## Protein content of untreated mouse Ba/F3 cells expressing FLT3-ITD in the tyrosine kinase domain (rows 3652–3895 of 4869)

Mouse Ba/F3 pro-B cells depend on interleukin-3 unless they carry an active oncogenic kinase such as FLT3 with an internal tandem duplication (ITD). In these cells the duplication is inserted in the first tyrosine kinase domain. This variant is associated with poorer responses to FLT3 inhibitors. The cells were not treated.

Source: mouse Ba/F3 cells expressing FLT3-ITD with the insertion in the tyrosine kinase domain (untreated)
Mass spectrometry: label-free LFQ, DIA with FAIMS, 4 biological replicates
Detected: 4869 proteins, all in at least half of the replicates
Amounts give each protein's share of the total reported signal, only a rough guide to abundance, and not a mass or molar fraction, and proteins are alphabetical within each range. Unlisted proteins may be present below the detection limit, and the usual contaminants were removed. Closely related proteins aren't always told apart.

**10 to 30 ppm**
Aamp (Angio-associated migratory cell protein)
Aasdhppt (L-aminoadipate-semialdehyde dehydrogenase-phosphopantetheinyl transferase)
Abcb8 (Mitochondrial potassium channel ATP-binding subunit)
Abr (Active breakpoint cluster region-related protein)
Acap2 (Arf-GAP with coiled-coil, ANK repeat and PH domain-containing protein 2)
Actr3b (Actin-related protein 3B)
Actr8 (Actin-related protein 8)
Adar (Double-stranded RNA-specific adenosine deaminase)
Akr1c13 (Aldo-keto reductase family 1 member C13)
Alkbh8 (tRNA (carboxymethyluridine(34)-5-O)-methyltransferase ALKBH8)
Anks1a (Ankyrin repeat and SAM domain-containing protein 1A)
Ankzf1 (tRNA endonuclease ANKZF1)
Arb2a (Cotranscriptional regulator ARB2A)
Arfgap1 (ADP-ribosylation factor GTPase-activating protein 1)
Arhgap19 (Rho GTPase-activating protein 19)
Arhgef40 (Rho guanine nucleotide exchange factor 40)
Armc10 (Armadillo repeat-containing protein 10)
Aurka (Aurora kinase A)
B3GNT2 (N-acetyllactosaminide beta-1,3-N-acetylglucosaminyltransferase 2)
Bap1 (Ubiquitin carboxyl-terminal hydrolase BAP1)
Becn1 (Beclin-1)
Bpnt2 (Golgi-resident adenosine 3',5'-bisphosphate 3'-phosphatase)
Brat1 (Integrator complex assembly factor BRAT1)
Cbx8 (Chromobox protein homolog 8)
Ccdc12 (Coiled-coil domain-containing protein 12)
Ccm2 (Cerebral cavernous malformations protein 2 homolog)
Ccnb2 (G2/mitotic-specific cyclin-B2)
Cd300lf (CMRF35-like molecule 1)
Cdc45 (Cell division control protein 45 homolog)
Cep43 (Centrosomal protein 43)
Cetn3 (Centrin-3)
Cfap20 (Cilia- and flagella-associated protein 20)
Cfap36 (Cilia- and flagella-associated protein 36)
Clec2d (C-type lectin domain family 2 member D)
Clip2 (CAP-Gly domain-containing linker protein 2)
Clptm1 (Putative lipid scramblase CLPTM1)
Cog8 (Conserved oligomeric Golgi complex subunit 8)
Crot (Peroxisomal carnitine O-octanoyltransferase)
Csnk1g3/Csnk1g2 (Casein kinase I isoform gamma-3)
Cwc25 (Pre-mRNA-splicing factor CWC25 homolog)
D2hgdh (D-2-hydroxyglutarate dehydrogenase, mitochondrial)
D8Ertd738e (Leydig cell tumor 10 kDa protein homolog)
Dcxr (L-xylulose reductase)
Dmap1 (DNA methyltransferase 1-associated protein 1)
Dnajc21 (DnaJ homolog subfamily C member 21)
Drosha (Ribonuclease 3)
Dtx3l (E3 ubiquitin-protein ligase DTX3L)
Dus1l (tRNA-dihydrouridine(16/17) synthase [NAD(P)(+)]-like)
Dusp12 (Dual specificity protein phosphatase 12)
Dync1li2 (Cytoplasmic dynein 1 light intermediate chain 2)
Egln1 (Egl nine homolog 1)
Eif4enif1 (Eukaryotic translation initiation factor 4E transporter)
Elp5 (Elongator complex protein 5)
Entpd5 (Ectonucleoside triphosphate diphosphohydrolase 5)
Ercc2 (General transcription and DNA repair factor IIH helicase subunit XPD)
Exosc8 (Exosome complex component RRP43)
Eya3 (Protein phosphatase EYA3)
Fam20b (Glycosaminoglycan xylosylkinase)
Fam32a (Protein FAM32A)
Fam83h (Protein FAM83H)
Fbxo21 (F-box only protein 21)
Fgd3 (FYVE, RhoGEF and PH domain-containing protein 3)
Fnta (Protein farnesyltransferase/geranylgeranyltransferase type-1 subunit alpha)
Galnt2 (Polypeptide N-acetylgalactosaminyltransferase 2)
Gfer (FAD-linked sulfhydryl oxidase ALR)
Gfi1b (Zinc finger protein Gfi-1b)
Gins2 (DNA replication complex GINS protein PSF2)
Gpr107 (Protein GPR107)
Gtf2h4 (General transcription factor IIH subunit 4)
Guk1 (Guanylate kinase)
Hars2 (Histidine--tRNA ligase, mitochondrial)
Haus1 (HAUS augmin-like complex subunit 1)
Hcfc2 (Host cell factor 2)
Hjurp (Holliday junction recognition protein)
Hltf (Helicase-like transcription factor)
Hmgcl (Hydroxymethylglutaryl-CoA lyase, mitochondrial)
Hmmr (Hyaluronan mediated motility receptor)
Hsd17b7 (3-keto-steroid reductase/17-beta-hydroxysteroid dehydrogenase 7)
Idua (Alpha-L-iduronidase)
Ifi35 (Interferon-induced 35 kDa protein homolog)
Ift25 (Intraflagellar transport protein 25 homolog)
Itch (E3 ubiquitin-protein ligase Itchy)
Itpk1 (Inositol-tetrakisphosphate 1-kinase)
Kdm5c (Lysine-specific demethylase 5C)
Kiaa1671 (Uncharacterized protein KIAA1671)
Lamtor2 (Ragulator complex protein LAMTOR2)
Lars2 (Probable leucine--tRNA ligase, mitochondrial)
Lcp2 (Lymphocyte cytosolic protein 2)
Ldlr (Low-density lipoprotein receptor)
Limd1 (LIM domain-containing protein 1)
Llph (Protein LLP homolog)
Lpcat3 (Lysophospholipid acyltransferase 5)
Lyn (Tyrosine-protein kinase Lyn)
Maip1 (m-AAA protease-interacting protein 1, mitochondrial)
Man1b1 (Endoplasmic reticulum mannosyl-oligosaccharide 1,2-alpha-mannosidase)
Map3k7 (Mitogen-activated protein kinase kinase kinase 7)
Map4k1 (Mitogen-activated protein kinase kinase kinase kinase 1)
Mcee (Methylmalonyl-CoA epimerase, mitochondrial)
Mcm3ap (Germinal-center associated nuclear protein)
Mecp2 (Methyl-CpG-binding protein 2)
Med15 (Mediator of RNA polymerase II transcription subunit 15)
Med20 (Mediator of RNA polymerase II transcription subunit 20)
Mettl6 (tRNA N(3)-cytidine methyltransferase METTL6)
Mfn1 (Mitofusin-1)
Mfn2 (Mitofusin-2)
Mideas (Mitotic deacetylase associated SANT domain protein)
Mindy3 (Ubiquitin carboxyl-terminal hydrolase MINDY-3)
Mkln1 (Muskelin)
Mllt1 (Btk-PH-domain binding protein)
Mllt10 (Protein AF-10)
Mrm3 (rRNA methyltransferase 3, mitochondrial)
Mrpl20 (Large ribosomal subunit protein bL20m)
Mrpl24 (Large ribosomal subunit protein uL24m)
Mrpl30 (Large ribosomal subunit protein uL30m)
Mrps28 (Small ribosomal subunit protein bS1m)
Mt1 (Metallothionein-1)
Mtfr1l (Mitochondrial fission regulator 1-like)
Mtrr (Methionine synthase reductase)
Myd88 (Myeloid differentiation primary response protein MyD88)
Naf1 (H/ACA ribonucleoprotein complex non-core subunit NAF1)
Nanp (N-acylneuraminate-9-phosphatase)
Ncoa2 (Nuclear receptor coactivator 2)
Ndufaf7 (Protein arginine methyltransferase NDUFAF7, mitochondrial)
Ndufc2 (NADH dehydrogenase [ubiquinone] 1 subunit C2)
Nfix (Nuclear factor 1 X-type)
Nfkb1 (Nuclear factor NF-kappa-B p105 subunit)
Noa1 (Nitric oxide-associated protein 1)
Nr2c2ap (Nuclear receptor 2C2-associated protein)
Nsmaf (Protein FAN)
Ogfod1 (Prolyl 3-hydroxylase OGFOD1)
Olr1 (Oxidized low-density lipoprotein receptor 1)
Optn (Optineurin)
Oxsm (3-oxoacyl-[acyl-carrier-protein] synthase, mitochondrial)
P3h1 (Prolyl 3-hydroxylase 1)
Pacc1 (Proton-activated chloride channel)
Parl (Presenilin-associated rhomboid-like protein, mitochondrial)
Pars2 (Probable proline--tRNA ligase, mitochondrial)
Pde3b (cGMP-inhibited 3',5'-cyclic phosphodiesterase 3B)
Pdxp (Chronophin)
Pex1 (Peroxisomal ATPase PEX1)
Pfdn4 (Prefoldin subunit 4)
Pfkfb3 (6-phosphofructo-2-kinase/fructose-2, 6-biphosphatase 3 splice variant 3)
Pggt1b (Geranylgeranyl transferase type-1 subunit beta)
Pgs1 (CDP-diacylglycerol--glycerol-3-phosphate 3-phosphatidyltransferase, mitochondrial)
Phaf1 (Phagosome assembly factor 1)
Phc2 (Polyhomeotic-like protein 2)
Phykpl (5-phosphohydroxy-L-lysine phospho-lyase)
Pik3c3 (Phosphatidylinositol 3-kinase catalytic subunit type 3)
Pja2 (E3 ubiquitin-protein ligase Praja-2)
Pkn2 (Serine/threonine-protein kinase N2)
Plcl2 (Inactive phospholipase C-like protein 2)
Pnpo (Pyridoxine-5'-phosphate oxidase)
Polr2m (DNA-directed RNA polymerase II subunit GRINL1A)
Polr3a (DNA-directed RNA polymerase)
Ppox (Protoporphyrinogen oxidase)
Ppp1r12c (Protein phosphatase 1 regulatory subunit 12C)
Prcp (Lysosomal Pro-X carboxypeptidase)
Prkci (Protein kinase C iota type)
Prmt6 (Protein arginine N-methyltransferase 6)
Psen1 (Presenilin-1)
Psmd9 (26S proteasome non-ATPase regulatory subunit 9)
Pstpip1 (Proline-serine-threonine phosphatase-interacting protein 1)
Ptpra (Receptor-type tyrosine-protein phosphatase alpha)
Rab11fip1 (Rab11 family-interacting protein 1)
Rab43 (Ras-related protein Rab-43)
Racgap1 (Rac GTPase-activating protein 1)
Rad54l2 (Helicase ARIP4)
Ralbp1 (RalA-binding protein 1)
Ranbp10 (Ran-binding protein 10)
Rbm38/Rbm24 (RNA-binding protein 38)
Rbms1 (RNA-binding motif, single-stranded-interacting protein 1)
Rbpms2 (RNA-binding protein with multiple splicing 2)
Rfx1 (MHC class II regulatory factor RFX1)
Rida (2-iminobutanoate/2-iminopropanoate deaminase)
Rlig1 (RNA ligase 1)
Rmnd5a (E3 ubiquitin-protein ligase RMND5A)
Rnf123 (E3 ubiquitin-protein ligase RNF123)
Rwdd1 (RWD domain-containing protein 1)
Sdsl (Serine dehydratase-like)
Sell (L-selectin)
Senp7 (Sentrin-specific protease 7)
Setd1a (Histone-lysine N-methyltransferase SETD1A)
Sf3b4 (Splicing factor 3B subunit 4)
Sik3 (Serine/threonine-protein kinase SIK3)
Slc19a2 (Thiamine transporter 1)
Slc27a4 (Long-chain fatty acid transport protein 4)
Snip1 (Smad nuclear-interacting protein 1)
Snx7 (Sorting nexin-7)
Sort1 (Sortilin)
Sp1 (Transcription factor Sp1)
Spc25 (Kinetochore protein Spc25)
Stard4 (StAR-related lipid transfer protein 4)
Stau1 (Double-stranded RNA-binding protein Staufen homolog 1)
Steap3 (Metalloreductase STEAP3)
Stk3 (Serine/threonine-protein kinase 3)
Stx17 (Syntaxin-17)
Stx5 (Syntaxin-5)
Stxbp1 (Syntaxin-binding protein 1)
Surf1 (Surfeit locus protein 1)
Syvn1 (E3 ubiquitin-protein ligase synoviolin)
Szt2 (KICSTOR complex protein SZT2)
Taf9 (Transcription initiation factor TFIID subunit 9)
Tbce (Tubulin-specific chaperone E)
Tcf3 (Transcription factor E2-alpha)
Tdp2 (Tyrosyl-DNA phosphodiesterase 2)
Tle4 (Transducin-like enhancer protein 4)
Tm9sf1 (Transmembrane 9 superfamily member 1)
Tmem115 (Transmembrane protein 115)
Tmem209 (Transmembrane protein 209)
Tmem59 (Transmembrane protein 59)
Tmem9b (Transmembrane protein 9B)
Tomm5 (Mitochondrial import receptor subunit TOM5 homolog)
Tor1aip2 (Torsin-1A-interacting protein 2)
Tor1b (Torsin-1B)
Traf6 (TNF receptor-associated factor 6)
Trappc2l (Trafficking protein particle complex subunit 2-like protein)
Trappc4 (Trafficking protein particle complex subunit 4)
Trim56 (E3 ubiquitin-protein ligase TRIM56)
Trip10 (Cdc42-interacting protein 4)
Trmt10a (tRNA methyltransferase 10 homolog A)
Ttc1 (Tetratricopeptide repeat protein 1)
Ttc5 (Tetratricopeptide repeat protein 5)
Ttk (Dual specificity protein kinase TTK)
Txndc15 (Thioredoxin domain-containing protein 15)
Uap1 (UDP-N-acetylhexosamine pyrophosphorylase)
Ubfd1 (Ubiquitin domain-containing protein UBFD1)
Ubp1 (Upstream-binding protein 1)
Uimc1 (BRCA1-A complex subunit RAP80)
Usp3 (Ubiquitin carboxyl-terminal hydrolase 3)
Usp36 (Ubiquitin carboxyl-terminal hydrolase 36)
Usp38 (Ubiquitin carboxyl-terminal hydrolase 38)
Usp48 (Ubiquitin carboxyl-terminal hydrolase 48)
Vezf1 (Vascular endothelial zinc finger 1)
Vmp1 (Vacuole membrane protein 1)
Vps13d (Vacuolar protein sorting 13D)
Wdr44 (WD repeat-containing protein 44)
Wipi2 (WD repeat domain phosphoinositide-interacting protein 2)
Zc3h7a (Zinc finger CCCH type containing 7 A)
Zc3hav1l (Zinc finger CCCH-type antiviral protein 1-like)
Zfp91 (E3 ubiquitin-protein ligase ZFP91)
Zhx2 (Zinc fingers and homeoboxes protein 2)
Zmynd11 (Zinc finger MYND domain-containing protein 11)
Zmynd8 (Zinc finger, MYND-type containing 8)
Znf22 (Zinc finger protein 22)